# TG 20:4_33:0

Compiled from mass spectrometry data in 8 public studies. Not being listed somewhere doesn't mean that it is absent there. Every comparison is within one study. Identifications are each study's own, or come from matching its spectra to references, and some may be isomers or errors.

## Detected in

- blood plasma (Homo sapiens)  3 studies
- umbilical cord blood plasma (Homo sapiens)  1 study
- T-47D cells (Homo sapiens)  1 study
- A549 cells (Homo sapiens)  1 study
- liver (Mus musculus)  1 study

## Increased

- TLR3 ligand (48 h) vs no ligand, both preloaded with acetylated LDL — bone marrow-derived macrophages from male C57BL/6J mice — 4x (n=4)
- TLR4 ligand (48 h) vs no ligand, both preloaded with acetylated LDL — bone marrow-derived macrophages from male C57BL/6J mice — 4.4x (n=4)
- TLR7 ligand (48 h) vs no ligand, both preloaded with acetylated LDL — bone marrow-derived macrophages from male C57BL/6J mice — 3.5x (n=4)
- TLR3 ligand (48 h) vs untreated — bone marrow-derived macrophages differentiated in culture from C57BL/6J mice — 25x (n=4)
- TLR4 ligand (48 h) vs untreated — bone marrow-derived macrophages differentiated in culture from C57BL/6J mice — 15x (n=4)
- TLR7 ligand (48 h) vs untreated — bone marrow-derived macrophages differentiated in culture from C57BL/6J mice — 2.9x (n=4)
- TLR9 ligand (48 h) vs untreated — bone marrow-derived macrophages differentiated in culture from C57BL/6J mice — 1.6x (n=4)
- giredestrant (1 nM, 7 days) vs DMSO — human T-47D breast cancer cells — 2.3x (n=4)
- palbociclib (200 nM, 7 days) vs DMSO — human T-47D breast cancer cells — 1.8x (n=4)
- giredestrant plus palbociclib (7 days) vs DMSO — human T-47D breast cancer cells — 3x (n=4)

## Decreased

- chronic 10% CCl4 vs olive oil control — liver of adult male mice — 1.7x (n=6)